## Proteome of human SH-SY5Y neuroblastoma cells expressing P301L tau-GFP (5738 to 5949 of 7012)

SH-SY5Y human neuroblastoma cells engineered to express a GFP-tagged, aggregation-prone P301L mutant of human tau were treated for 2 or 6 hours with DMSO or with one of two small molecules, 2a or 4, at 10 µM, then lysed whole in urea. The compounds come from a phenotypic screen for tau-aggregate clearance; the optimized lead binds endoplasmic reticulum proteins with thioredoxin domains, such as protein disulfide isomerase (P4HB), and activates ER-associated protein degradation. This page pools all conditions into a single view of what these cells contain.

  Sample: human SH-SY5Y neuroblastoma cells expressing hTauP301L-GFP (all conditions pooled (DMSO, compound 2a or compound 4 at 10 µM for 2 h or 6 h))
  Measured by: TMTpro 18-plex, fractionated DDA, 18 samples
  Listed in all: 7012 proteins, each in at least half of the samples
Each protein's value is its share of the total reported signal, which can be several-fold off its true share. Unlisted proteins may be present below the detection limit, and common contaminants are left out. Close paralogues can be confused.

| Rank | Gene name | Accession | Protein name | Share (ppm) |
| --- | --- | --- | --- | --- |
| 5738 | DKK1 | O94907 | Dickkopf-related protein 1 | 3.8 |
| 5739 | FTL | P02792 | Ferritin light chain | 3.8 |
| 5740 | COLEC11 | Q9BWP8 | Collectin-11 | 3.8 |
| 5741 | ITPR2 | Q14571 | Inositol 1,4,5-trisphosphate-gated calcium channel ITPR2 | 3.8 |
| 5742 | KBTBD4 | Q9NVX7 | Kelch repeat and BTB domain-containing protein 4 | 3.8 |
| 5743 | RNF168 | Q8IYW5 | E3 ubiquitin-protein ligase RNF168 | 3.8 |
| 5744 | MAML3 | Q96JK9 | Mastermind-like protein 3 | 3.7 |
| 5745 | DTD1 | Q8TEA8 | D-aminoacyl-tRNA deacylase 1 | 3.7 |
| 5746 | STAT2 | P52630 | Signal transducer and activator of transcription 2 | 3.7 |
| 5747 | ZNF417/ZNF587 | Q8TAU3 | Zinc finger protein 417 | 3.7 |
| 5748 | GPRASP2 | Q96D09 | G-protein coupled receptor-associated sorting protein 2 | 3.7 |
| 5749 | ROBO1 | Q9Y6N7 | Roundabout homolog 1 | 3.7 |
| 5750 | ESS2 | Q96DF8 | Splicing factor ESS-2 homolog | 3.7 |
| 5751 | SS18L2 | Q9UHA2 | SS18-like protein 2 | 3.7 |
| 5752 | PIAS4 | Q8N2W9 | E3 SUMO-protein ligase PIAS4 | 3.7 |
| 5753 | ARMCX4 | Q5H9R4 | Armadillo repeat-containing X-linked protein 4 | 3.7 |
| 5754 | DKK3 | Q9UBP4 | Dickkopf-related protein 3 | 3.7 |
| 5755 | BCL9 | O00512 | B-cell CLL/lymphoma 9 protein | 3.7 |
| 5756 | PRPF40B | Q6NWY9 | Pre-mRNA-processing factor 40 homolog B | 3.7 |
| 5757 | CRABP2 | P29373 | Cellular retinoic acid-binding protein 2 | 3.7 |
| 5758 | ATR | Q13535 | Serine/threonine-protein kinase ATR | 3.7 |
| 5759 | CCDC102A | Q96A19 | Coiled-coil domain-containing protein 102A | 3.7 |
| 5760 | BOLA1 | Q9Y3E2 | BolA-like protein 1 | 3.7 |
| 5761 | OTUD3 | Q5T2D3 | OTU domain-containing protein 3 | 3.7 |
| 5762 | RAB29 | O14966 | Ras-related protein Rab-7L1 | 3.6 |
| 5763 | DHRS7B | Q6IAN0 | Dehydrogenase/reductase SDR family member 7B | 3.6 |
| 5764 | STIM1 | Q13586 | Stromal interaction molecule 1 | 3.6 |
| 5765 | ATF1 | P18846 | Cyclic AMP-dependent transcription factor ATF-1 | 3.6 |
| 5766 | ZNF260 | Q3ZCT1 | Zinc finger protein 260 | 3.6 |
| 5767 | CHM | P24386 | Rab proteins geranylgeranyltransferase component A 1 | 3.6 |
| 5768 | PDZD7 | Q9H5P4 | PDZ domain-containing protein 7 | 3.6 |
| 5769 | FKBP14 | Q9NWM8 | Peptidyl-prolyl cis-trans isomerase FKBP14 | 3.6 |
| 5770 | DENND10/DENND10P1 | Q8TCE6 | DENN domain-containing protein 10 | 3.6 |
| 5771 | RAF1 | P04049 | RAF proto-oncogene serine/threonine-protein kinase | 3.6 |
| 5772 | SCLT1 | Q96NL6 | Sodium channel and clathrin linker 1 | 3.6 |
| 5773 | BAG3 | O95817 | BAG family molecular chaperone regulator 3 | 3.6 |
| 5774 | PLEKHA5 | Q9HAU0 | Pleckstrin homology domain-containing family A member 5 | 3.6 |
| 5775 | KCNH2 | Q12809 | Voltage-gated inwardly rectifying potassium channel KCNH2 | 3.6 |
| 5776 | SETD5 | Q9C0A6 | Histone-lysine N-methyltransferase SETD5 | 3.6 |
| 5777 | FBXO45 | P0C2W1 | F-box/SPRY domain-containing protein 1 | 3.6 |
| 5778 | BCKDK | O14874 | Branched-chain alpha-ketoacid dehydrogenase kinase | 3.6 |
| 5779 | IGSF1 | Q8N6C5 | Immunoglobulin superfamily member 1 | 3.6 |
| 5780 | CNTNAP1 | P78357 | Contactin-associated protein 1 | 3.6 |
| 5781 | ALKBH1 | Q13686 | Nucleic acid dioxygenase ALKBH1 | 3.6 |
| 5782 | SNAPC5 | O75971 | snRNA-activating protein complex subunit 5 | 3.6 |
| 5783 | MPP2 | Q14168 | MAGUK p55 subfamily member 2 | 3.6 |
| 5784 | LPCAT4 | Q643R3 | Lysophospholipid acyltransferase LPCAT4 | 3.6 |
| 5785 | PIGO | Q8TEQ8 | GPI ethanolamine phosphate transferase 3, catalytic subunit | 3.6 |
| 5786 | ORC1 | Q13415 | Origin recognition complex subunit 1 | 3.6 |
| 5787 | SELENOO | Q9BVL4 | Protein adenylyltransferase SelO, mitochondrial | 3.6 |
| 5788 | CNTRL | Q7Z7A1 | Centriolin | 3.6 |
| 5789 | TSPYL1 | Q9H0U9 | Testis-specific Y-encoded-like protein 1 | 3.6 |
| 5790 | SLC26A6 | Q9BXS9 | Solute carrier family 26 member 6 | 3.6 |
| 5791 | HPS3 | Q969F9 | BLOC-2 complex member HPS3 | 3.6 |
| 5792 | FHL3 | Q13643 | Four and a half LIM domains protein 3 | 3.6 |
| 5793 | PAN2 | Q504Q3 | PAN2-PAN3 deadenylation complex catalytic subunit PAN2 | 3.6 |
| 5794 | TANC2 | Q9HCD6 | Protein TANC2 | 3.6 |
| 5795 | MAGEA6 | P43360 | Melanoma-associated antigen 6 | 3.6 |
| 5796 | MT-ND5 | P03915 | NADH-ubiquinone oxidoreductase chain 5 | 3.5 |
| 5797 | GRPEL2 | Q8TAA5 | GrpE protein homolog 2, mitochondrial | 3.5 |
| 5798 | ATP2B4 | P23634 | Plasma membrane calcium-transporting ATPase 4 | 3.5 |
| 5799 | ZNF85/ZNF724/ZNF254 | Q03923 | Zinc finger protein 85 | 3.5 |
| 5800 | EMSY | Q7Z589 | BRCA2-interacting transcriptional repressor EMSY | 3.5 |
| 5801 | SREBF2 | Q12772 | Sterol regulatory element-binding protein 2 | 3.5 |
| 5802 | GTPBP3 | Q969Y2 | 5-taurinomethyluridine-[tRNA] synthase subunit GTPB3, mitochondrial | 3.5 |
| 5803 | VASN | Q6EMK4 | Vasorin | 3.5 |
| 5804 | R3HCC1L | Q7Z5L2 | Coiled-coil domain-containing protein R3HCC1L | 3.5 |
| 5805 | HIVEP1 | P15822 | Zinc finger protein 40 | 3.5 |
| 5806 | MTARC2 | Q969Z3 | Mitochondrial amidoxime reducing component 2 | 3.5 |
| 5807 | AP1AR | Q63HQ0 | AP-1 complex-associated regulatory protein | 3.5 |
| 5808 | NRXN2 | Q9P2S2 | Neurexin-2 | 3.5 |
| 5809 | SHCBP1 | Q8NEM2 | SHC SH2 domain-binding protein 1 | 3.5 |
| 5810 | GFOD2 | Q3B7J2 | Glucose-fructose oxidoreductase domain-containing protein 2 | 3.5 |
| 5811 | MIB1 | Q86YT6 | E3 ubiquitin-protein ligase MIB1 | 3.5 |
| 5812 | UBXN2B | Q14CS0 | UBX domain-containing protein 2B | 3.5 |
| 5813 | PRR14L | Q5THK1 | Protein PRR14L | 3.5 |
| 5814 | NUFIP1 | Q9UHK0 | FMR1-interacting protein NUFIP1 | 3.5 |
| 5815 | HEXD | Q8WVB3 | Hexosaminidase D | 3.5 |
| 5816 | GTF3C6 | Q969F1 | General transcription factor 3C polypeptide 6 | 3.5 |
| 5817 | SENP6 | Q9GZR1 | Sentrin-specific protease 6 | 3.5 |
| 5818 | OFD1 | O75665 | Centriole and centriolar satellite protein OFD1 | 3.5 |
| 5819 | MAPKAP1 | Q9BPZ7 | Target of rapamycin complex 2 subunit MAPKAP1 | 3.5 |
| 5820 | WDR35 | Q9P2L0 | WD repeat-containing protein 35 | 3.5 |
| 5821 | ARHGAP21 | Q5T5U3 | Rho GTPase-activating protein 21 | 3.5 |
| 5822 | MINDY3 | Q9H8M7 | Ubiquitin carboxyl-terminal hydrolase MINDY-3 | 3.5 |
| 5823 | VRK3 | Q8IV63 | Serine/threonine-protein kinase VRK3 | 3.5 |
| 5824 | HDAC9 | Q9UKV0 | Histone deacetylase 9 | 3.4 |
| 5825 | CPLX1 | O14810 | Complexin-1 | 3.4 |
| 5826 | KPTN | Q9Y664 | KICSTOR complex protein kaptin | 3.4 |
| 5827 | PCDHGC4 | Q9Y5F7 | Protocadherin gamma-C4 | 3.4 |
| 5828 | PRMT7 | Q9NVM4 | Protein arginine N-methyltransferase 7 | 3.4 |
| 5829 | LENG8 | Q96PV6 | Leukocyte receptor cluster member 8 | 3.4 |
| 5830 | FBXO30 | Q8TB52 | F-box only protein 30 | 3.4 |
| 5831 | LIN9 | Q5TKA1 | Protein lin-9 homolog | 3.4 |
| 5832 | TCEANC2 | Q96MN5 | Transcription elongation factor A N-terminal and central domain-containing protein 2 | 3.4 |
| 5833 | NDOR1 | Q9UHB4 | NADPH-dependent diflavin oxidoreductase 1 | 3.4 |
| 5834 | MYO1D | O94832 | Unconventional myosin-Id | 3.4 |
| 5835 | DENND5B | Q6ZUT9 | DENN domain-containing protein 5B | 3.4 |
| 5836 | KIF18A | Q8NI77 | Kinesin-like protein KIF18A | 3.4 |
| 5837 | ZNF704 | Q6ZNC4 | Zinc finger protein 704 | 3.4 |
| 5838 | SSBP4 | Q9BWG4 | Single-stranded DNA-binding protein 4 | 3.4 |
| 5839 | MALT1 | Q9UDY8 | Mucosa-associated lymphoid tissue lymphoma translocation protein 1 | 3.4 |
| 5840 | SPIRE1 | Q08AE8 | Protein spire homolog 1 | 3.4 |
| 5841 | GDPGP1 | Q6ZNW5 | GDP-D-glucose phosphorylase 1 | 3.4 |
| 5842 | CHFR | Q96EP1 | E3 ubiquitin-protein ligase CHFR | 3.4 |
| 5843 | SECISBP2 | Q96T21 | Selenocysteine insertion sequence-binding protein 2 | 3.4 |
| 5844 | SSH1 | Q8WYL5 | Protein phosphatase Slingshot homolog 1 | 3.4 |
| 5845 | LHPP | Q9H008 | Phospholysine phosphohistidine inorganic pyrophosphate phosphatase | 3.4 |
| 5846 | FCHSD2 | O94868 | F-BAR and double SH3 domains protein 2 | 3.4 |
| 5847 | PTRH1 | Q86Y79 | Peptidyl-tRNA hydrolase | 3.4 |
| 5848 | CCDC117 | Q8IWD4 | Coiled-coil domain-containing protein 117 | 3.4 |
| 5849 | CELSR2 | Q9HCU4 | Cadherin EGF LAG seven-pass G-type receptor 2 | 3.4 |
| 5850 | DCP2 | Q8IU60 | m7GpppN-mRNA hydrolase | 3.4 |
| 5851 | UBN1 | Q9NPG3 | Ubinuclein-1 | 3.3 |
| 5852 | FOXO3 | O43524 | Forkhead box protein O3 | 3.3 |
| 5853 | CRADD | P78560 | Death domain-containing protein CRADD | 3.3 |
| 5854 | SENP7 | Q9BQF6 | Sentrin-specific protease 7 | 3.3 |
| 5855 | DOLPP1 | Q86YN1 | Dolichyldiphosphatase 1 | 3.3 |
| 5856 | MBLAC2 | Q68D91 | Acyl-coenzyme A thioesterase MBLAC2 | 3.3 |
| 5857 | TIMM10B | Q9Y5J6 | Mitochondrial import inner membrane translocase subunit Tim10 B | 3.3 |
| 5858 | KDM1B | Q8NB78 | Lysine-specific histone demethylase 2 | 3.3 |
| 5859 | TECPR2 | O15040 | Tectonin beta-propeller repeat-containing protein 2 | 3.3 |
| 5860 | TREH | O43280 | Trehalase | 3.3 |
| 5861 | CARMIL1 | Q5VZK9 | F-actin-uncapping protein LRRC16A | 3.3 |
| 5862 | ETFDH | Q16134 | Electron transfer flavoprotein-ubiquinone oxidoreductase, mitochondrial | 3.3 |
| 5863 | MAP6 | Q96JE9 | Microtubule-associated protein 6 | 3.3 |
| 5864 | THG1L | Q9NWX6 | Probable tRNA(His) guanylyltransferase | 3.3 |
| 5865 | ERGIC3 | Q9Y282 | Endoplasmic reticulum-Golgi intermediate compartment protein 3 | 3.3 |
| 5866 | RFX1 | P22670 | MHC class II regulatory factor RFX1 | 3.3 |
| 5867 | AMD1 | P17707 | S-adenosylmethionine decarboxylase proenzyme | 3.2 |
| 5868 | HAUS2 | Q9NVX0 | HAUS augmin-like complex subunit 2 | 3.2 |
| 5869 | AURKA | O14965 | Aurora kinase A | 3.2 |
| 5870 | SGO1 | Q5FBB7 | Shugoshin 1 | 3.2 |
| 5871 | TMLHE | Q9NVH6 | Trimethyllysine dioxygenase, mitochondrial | 3.2 |
| 5872 | YPEL5 | P62699 | Protein yippee-like 5 | 3.2 |
| 5873 | MYSM1 | Q5VVJ2 | Deubiquitinase MYSM1 | 3.2 |
| 5874 | PPP6R2 | O75170 | Serine/threonine-protein phosphatase 6 regulatory subunit 2 | 3.2 |
| 5875 | SCARF2 | Q96GP6 | Scavenger receptor class F member 2 | 3.2 |
| 5876 | YIPF3 | Q9GZM5 | Protein YIPF3 | 3.2 |
| 5877 | PPIP5K1 | Q6PFW1 | Inositol hexakisphosphate and diphosphoinositol-pentakisphosphate kinase 1 | 3.2 |
| 5878 | ZFYVE9 | O95405 | Zinc finger FYVE domain-containing protein 9 | 3.2 |
| 5879 | CLK3 | P49761 | Dual specificity protein kinase CLK3 | 3.2 |
| 5880 | LRRC42 | Q9Y546 | Leucine-rich repeat-containing protein 42 | 3.2 |
| 5881 | ZNF8 | P17098 | Zinc finger protein 8 | 3.2 |
| 5882 | SEMA4D | Q92854 | Semaphorin-4D | 3.2 |
| 5883 | PPP1R3D | O95685 | Protein phosphatase 1 regulatory subunit 3D | 3.2 |
| 5884 | ZZZ3 | Q8IYH5 | ZZ-type zinc finger-containing protein 3 | 3.2 |
| 5885 | DHX32 | Q7L7V1 | Putative pre-mRNA-splicing factor ATP-dependent RNA helicase DHX32 | 3.2 |
| 5886 | C1orf21 | Q9H246 | Uncharacterized protein C1orf21 | 3.2 |
| 5887 | IFT57 | Q9NWB7 | Intraflagellar transport protein 57 homolog | 3.2 |
| 5888 | FHIP2A | Q5W0V3 | FHF complex subunit HOOK interacting protein 2A | 3.2 |
| 5889 | TACC2 | O95359 | Transforming acidic coiled-coil-containing protein 2 | 3.2 |
| 5890 | GMEB1 | Q9Y692 | Glucocorticoid modulatory element-binding protein 1 | 3.2 |
| 5891 | CABIN1 | Q9Y6J0 | Calcineurin-binding protein cabin-1 | 3.2 |
| 5892 | RCCD1 | A6NED2 | RCC1 domain-containing protein 1 | 3.2 |
| 5893 | CYB5R4 | Q7L1T6 | Cytochrome b5 reductase 4 | 3.2 |
| 5894 | ADAM15 | Q13444 | Disintegrin and metalloproteinase domain-containing protein 15 | 3.2 |
| 5895 | MTMR14 | Q8NCE2 | Phosphatidylinositol-3,5-bisphosphate 3-phosphatase MTMR14 | 3.2 |
| 5896 | PSEN1 | P49768 | Presenilin-1 | 3.2 |
| 5897 | ALKBH3 | Q96Q83 | Alpha-ketoglutarate-dependent dioxygenase alkB homolog 3 | 3.1 |
| 5898 | ST8SIA3 | O43173 | Alpha-N-acetylneuraminate alpha-2,8-sialyltransferase ST8SIA3 | 3.1 |
| 5899 | SIN3B | O75182 | Paired amphipathic helix protein Sin3b | 3.1 |
| 5900 | PPP1R21 | Q6ZMI0 | Protein phosphatase 1 regulatory subunit 21 | 3.1 |
| 5901 | PFKFB2 | O60825 | 6-phosphofructo-2-kinase/fructose-2,6-bisphosphatase 2 | 3.1 |
| 5902 | SREK1IP1 | Q8N9Q2 | Protein SREK1IP1 | 3.1 |
| 5903 | SNAPC1 | Q16533 | snRNA-activating protein complex subunit 1 | 3.1 |
| 5904 | RLF | Q13129 | Zinc finger protein Rlf | 3.1 |
| 5905 | UBAP1 | Q9NZ09 | Ubiquitin-associated protein 1 | 3.1 |
| 5906 | ALKBH8 | Q96BT7 | tRNA (carboxymethyluridine(34)-5-O)-methyltransferase ALKBH8 | 3.1 |
| 5907 | PIGQ | Q9BRB3 | Phosphatidylinositol N-acetylglucosaminyltransferase subunit Q | 3.1 |
| 5908 | DNA2 | P51530 | DNA replication ATP-dependent helicase/nuclease DNA2 | 3.1 |
| 5909 | COX19 | Q49B96 | Cytochrome c oxidase assembly protein COX19 | 3.1 |
| 5910 | NAV2 | Q8IVL1 | Neuron navigator 2 | 3.1 |
| 5911 | CPAP | Q9HC77 | Centrosomal P4.1-associated protein | 3.1 |
| 5912 | STEAP3 | Q658P3 | Metalloreductase STEAP3 | 3.1 |
| 5913 | GKAP1 | Q5VSY0 | G kinase-anchoring protein 1 | 3.1 |
| 5914 | PUS10 | Q3MIT2 | tRNA pseudouridine synthase Pus10 | 3.1 |
| 5915 | ACD | Q96AP0 | Adrenocortical dysplasia protein homolog | 3.1 |
| 5916 | EFNB2 | P52799 | Ephrin-B2 | 3.1 |
| 5917 | PGAP1 | Q75T13 | GPI inositol-deacylase | 3.1 |
| 5918 | DCAF6 | Q58WW2 | DDB1- and CUL4-associated factor 6 | 3.1 |
| 5919 | ANKRD49 | Q8WVL7 | Ankyrin repeat domain-containing protein 49 | 3.1 |
| 5920 | RNF169 | Q8NCN4 | E3 ubiquitin-protein ligase RNF169 | 3.1 |
| 5921 | CNPY4 | Q8N129 | Protein canopy homolog 4 | 3.1 |
| 5922 | SOWAHC | Q53LP3 | Ankyrin repeat domain-containing protein SOWAHC | 3.1 |
| 5923 | CASP7 | P55210 | Caspase-7 | 3.1 |
| 5924 | RIOK3 | O14730 | Serine/threonine-protein kinase RIO3 | 3 |
| 5925 | RERE | Q9P2R6 | Arginine-glutamic acid dipeptide repeats protein | 3 |
| 5926 | RSPRY1 | Q96DX4 | RING finger and SPRY domain-containing protein 1 | 3 |
| 5927 | OSBPL6 | Q9BZF3 | Oxysterol-binding protein-related protein 6 | 3 |
| 5928 | CEP43 | O95684 | Centrosomal protein 43 | 3 |
| 5929 | PTAR1 | Q7Z6K3 | Protein prenyltransferase alpha subunit repeat-containing protein 1 | 3 |
| 5930 | INO80 | Q9ULG1 | Chromatin-remodeling ATPase INO80 | 3 |
| 5931 | URM1 | Q9BTM9 | Ubiquitin-related modifier 1 | 3 |
| 5932 | ATG9A | Q7Z3C6 | Autophagy-related protein 9A | 3 |
| 5933 | CAMLG | P49069 | Guided entry of tail-anchored proteins factor CAMLG | 3 |
| 5934 | FBXO28 | Q9NVF7 | F-box only protein 28 | 3 |
| 5935 | NANP | Q8TBE9 | N-acylneuraminate-9-phosphatase | 3 |
| 5936 | PRKG1 | Q13976 | cGMP-dependent protein kinase 1 | 3 |
| 5937 | CFAP97 | Q9P2B7 | Cilia- and flagella-associated protein 97 | 3 |
| 5938 | LRCH4 | O75427 | Leucine-rich repeat and calponin homology domain-containing protein 4 | 3 |
| 5939 | MSANTD4 | Q8NCY6 | Myb/SANT-like DNA-binding domain-containing protein 4 | 3 |
| 5940 | MTHFR | P42898 | Methylenetetrahydrofolate reductase (NADPH) | 3 |
| 5941 | IP6K2/IP6K3 | Q9UHH9 | Inositol hexakisphosphate kinase 2 | 3 |
| 5942 | ZNF195 | O14628 | Zinc finger protein 195 | 3 |
| 5943 | RC3H2 | Q9HBD1 | Roquin-2 | 3 |
| 5944 | DOT1L | Q8TEK3 | Histone-lysine N-methyltransferase, H3 lysine-79 specific | 3 |
| 5945 | SENP1 | Q9P0U3 | Sentrin-specific protease 1 | 3 |
| 5946 | CDKN2A | P42771 | Cyclin-dependent kinase inhibitor 2A | 2.9 |
| 5947 | ZFP37 | Q9Y6Q3 | Zinc finger protein 37 homolog | 2.9 |
| 5948 | BLOC1S3 | Q6QNY0 | Biogenesis of lysosome-related organelles complex 1 subunit 3 | 2.9 |
| 5949 | SORBS2 | O94875 | Sorbin and SH3 domain-containing protein 2 | 2.9 |